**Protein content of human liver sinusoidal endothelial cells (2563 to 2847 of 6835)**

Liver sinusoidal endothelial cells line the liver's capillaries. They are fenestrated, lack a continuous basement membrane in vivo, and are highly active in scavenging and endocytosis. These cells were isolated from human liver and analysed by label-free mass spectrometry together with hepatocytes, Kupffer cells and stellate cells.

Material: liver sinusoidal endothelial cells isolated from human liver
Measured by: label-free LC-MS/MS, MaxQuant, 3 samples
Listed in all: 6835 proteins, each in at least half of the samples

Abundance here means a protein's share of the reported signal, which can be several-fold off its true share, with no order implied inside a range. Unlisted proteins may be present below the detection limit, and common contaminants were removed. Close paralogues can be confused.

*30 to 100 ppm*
ABLIM1; ACTR10; ADAM9; AFAP1; ANAPC1; ANKFY1; ANKRD17; ANO6; APOBEC3C; ARFGAP1; ARFGEF2; ATP6V1D; BACC1; BCAT1; BIN1; CALCRL; CARD19; CARS2; CASKIN2; CBFB; CBR3; CC2D1A; CDC42BPA; CDC42EP1; CDK4; CFAP20; CHMP4B; CHST14; CLIP2; CLN3.
COG6; COL12A1; COMMD9; COX6A1; CPPED1; CPSF2; CSTF3; CTSL; DCAF13; DEGS1; DENR; DHX38; DNAJB6; DNPH1; EDNRB; EIF2AK4; ELP2; ELP3; EMC7; EMILIN1; ENAH; ENSA; EPB41L3; EPHB4; ERG; ETFDH; EXOC6; EXOSC3; FAM98B; FXR2.
GALE; GLTP; GNAQ; GOLM2; GOLPH3; GOPC; GORASP2; GTF2A2; GTF3C2; HDHD5; HEATR5B; HK2; HOMER3; IMP4; IMPA1; IMPDH1; INTS5; ISOC2; KDELR3; KDR; KEAP1; KGD4; KIF2A; LGALS3BP; LIN7C; LSG1; LSM1; LUC7L; LYN; M6PR.
MAN1A1; MFF; MFSD1; MPC2; MPDZ; MROH1; MRPL14; MRPL3; MRPS14; MRPS16; MRPS25; MRPS35; MYCT1; MYLK; NACC1; NAPG; NDUFA11; NDUFS4; NHLRC2; NOL11; OSBPL8; PAFAH1B3; PALM; PHF5A; PIP4K2B; POGZ; POLR1C; PPFIA1; PPIL4; PPWD1.
PREB; PRKACA; PSMB9; PSME4; PSPH; PTDSS2; PTGES2; PTPN14; PTTG1IP; RAB5B; RABL6; RALGAPA2; RAVER1; RBM27; RBP1; RCN2; REPS1; RFC4; RGL2; RHEB; RNF20; RP2; RPTOR; RSL24D1; RTF1; RUFY1; SAMD9; SBF1; SDF2; SETD3.
SF3B5; SH3BP5; SIN3A; SLC25A30; SLC30A1; SLC9A1; SNAP29; SNX12; SOAT1; SPPL2A; SPR; SPRYD4; SQLE; STUB1; STXBP2; TAOK3; TBC1D8B; TIMMDC1; TMEM263; TPBG; TRADD; TRAPPC11; TRAPPC12; TRMT1; TUBGCP6; UAP1L1; UBE2J1; UBE4A; UBQLN2; UCHL5.
UFM1; UTP15; UTP4; VPS11; VPS28; WDR46; WDR5; WDR77; WDR81; WDR82; YARS2; YIPF5; YKT6; ZC3H14.

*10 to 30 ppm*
ABCC1; ABRACL; AGO2; AKT1; ARHGEF17; ARMH3; ARPC1A; ATP2C1; B4GALT1; BMX; BPNT1; BRD4; BYSL; CDC23; CDK7.
CEACAM1; CLTCL1; CMTM6; COX20; CRAT; CRYL1; DCTD; DCTPP1; DNAAF10; ELOVL1; EPM2AIP1; EXOSC8; F11R; FAM107B; FAM114A2.
FAM50A; FBN1; FGD5; FNBP1L; FTO; FUNDC2; INPP5K; KYAT3; LGALS8; LSM6; LTN1; MAP2; MOB1A/MOB1B; MPV17; MRPL46.
MRPL48; MRPL49; MRPS15; MSH2; MYCBP; NAGA; NCK1; NCOA5; NOSIP; NTPCR; OSGEP; P3H4; PARN; PARP10; PCM1.
PLSCR4; PPP1R13L; PRKAR2B; PUS7; PYCARD; RAB12; RABEP2; RIN1; RPAP1; RPP30; SCAF11; SCO2; SELENOT; SERPINB2; SRBD1.
STXBP3; TIGAR; TIMM13; TMEM201; TMEM65; TNFAIP8L1; TOR1A; TRIM56; TRIP4; UBE2Z; USP48; VAMP7; VPS35L; VWA8; WBP2.
WLS.